Title: CYFIP2 (Cytoplasmic FMR1-interacting protein), Gallus gallus

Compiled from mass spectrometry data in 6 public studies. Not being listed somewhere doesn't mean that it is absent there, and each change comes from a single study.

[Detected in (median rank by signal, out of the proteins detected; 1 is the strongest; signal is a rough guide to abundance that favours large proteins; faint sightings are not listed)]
* brain  #510 of 6300 (1 study)
* bursa of Fabricius (Gallus gallus with Reticuloendotheliosis virus)  #610 of 5600 (1 study)
* DT40 cells  #1100 of 5100 (2 studies, 860 to 1400)
* liver  #2300 of 5300 (1 study)

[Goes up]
* day 6 vs day 1 of chondrogenic culture, in chondrogenic micromass cultures from chicken embryonic limb bud chondroprogenitor cells: 1.5× (n=3)